# Pheophytin a

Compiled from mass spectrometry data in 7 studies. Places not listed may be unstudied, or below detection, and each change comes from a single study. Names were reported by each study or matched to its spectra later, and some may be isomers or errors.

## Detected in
feces (Homo sapiens)  1 study
edible part (Lactuca sativa)  1 study
feces (Mus musculus)  1 study
cecum (Mus musculus with Escherichia coli)  1 study
cecum (Mus musculus)  1 study
stomach contents (Mus musculus)  1 study
proximal small intestine contents (Mus musculus)  1 study
mid small intestine contents (Mus musculus)  1 study
distal small intestine contents (Mus musculus)  1 study
cecal contents (Mus musculus)  1 study
colon contents (Mus musculus)  1 study
edible part (Ocimum basilicum)  1 study
rumen fluid (Ovis aries)  1 study
edible part (Spinacia oleracea)  1 study
feces (microbial community with Homo sapiens)  1 study